# 5572923 – Enoyl-CoA hydratase in Aedes aegypti

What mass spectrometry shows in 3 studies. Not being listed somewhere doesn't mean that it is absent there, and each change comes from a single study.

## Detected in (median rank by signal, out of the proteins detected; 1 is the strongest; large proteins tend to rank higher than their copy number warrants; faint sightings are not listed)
- testis (Aedes aegypti with Wolbachia pipientis)	#45 of 2400 (1 study)
- embryo (Aedes aegypti with Wolbachia pipientis)	#44 of 1000 (1 study)
- larva	#140 of 860 (1 study)
- adult female	#120 of 450 (1 study)
- Aag-2 cells (Aedes aegypti with Chikungunya virus)	#320 of 1300 (1 study)
- Aag-2 cells	#410 of 1400 (1 study)